== sept9a Septin 9a, Danio rerio [A0A0R4IWY5] ==

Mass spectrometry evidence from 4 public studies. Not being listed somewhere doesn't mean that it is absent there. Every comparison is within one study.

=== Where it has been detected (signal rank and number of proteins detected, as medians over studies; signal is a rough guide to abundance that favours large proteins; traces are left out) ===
atrium  no. 860 of 5300 (1 study)
ventricle  no. 1100 of 5000 (1 study)
larva  no. 2100 of 6000 (1 study)
endothelial cells  no. 1300 of 2000 (1 study)
larval trunk  no. 2600 of 5700 (1 study)